Title: ZEAMMB73_Zm00001d018633 (Pyridoxal 5'-phosphate synthase-like subunit PDX1.2), Zea mays

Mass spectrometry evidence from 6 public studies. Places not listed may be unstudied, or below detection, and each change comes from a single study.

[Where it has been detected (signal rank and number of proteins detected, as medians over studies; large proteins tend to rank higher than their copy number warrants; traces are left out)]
leaf  #200 of 1400 (2 studies, 140 to 270)
root (Zea mays with Herbaspirillum seropedicae)  #380 of 1000 (1 study)
root  #400 of 1000 (3 studies, 180 to 990)

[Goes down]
drought (10 days) vs well-watered, in inbred B73, in RuBisCO-depleted leaf extracts of maize inbred B73: 2.6x (n=3)